**si:dkey-74k8.3 Si:dkey-74k8.3 in Danio rerio [A0A0R4IJB1]**

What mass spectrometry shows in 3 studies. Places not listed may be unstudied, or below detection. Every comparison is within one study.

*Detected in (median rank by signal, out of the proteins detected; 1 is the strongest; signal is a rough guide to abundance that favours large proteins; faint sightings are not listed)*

liver; no. 2100 of 5200 (1 study)
PAC2 cells; no. 2900 of 6400 (1 study)
embryo; no. 4300 of 7700 (1 study)